Apigenin 7-O-(6-malonylglucoside)

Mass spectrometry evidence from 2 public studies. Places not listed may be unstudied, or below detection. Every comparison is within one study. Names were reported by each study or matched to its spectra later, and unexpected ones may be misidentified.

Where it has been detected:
• feces (Mus musculus) [1 study]
• stomach contents (Mus musculus) [1 study]
• proximal small intestine contents (Mus musculus) [1 study]
• mid small intestine contents (Mus musculus) [1 study]
• distal small intestine contents (Mus musculus) [1 study]

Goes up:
• luminal contents of the cecum of C57BL/6 mice; amoxicillin vs vehicle: 16-fold (n=6)
• luminal contents of the colon of C57BL/6 mice; amoxicillin vs vehicle: 19-fold (n=5)
• luminal contents of the distal small intestine of C57BL/6 mice; amoxicillin vs vehicle: 5.7-fold (n=6)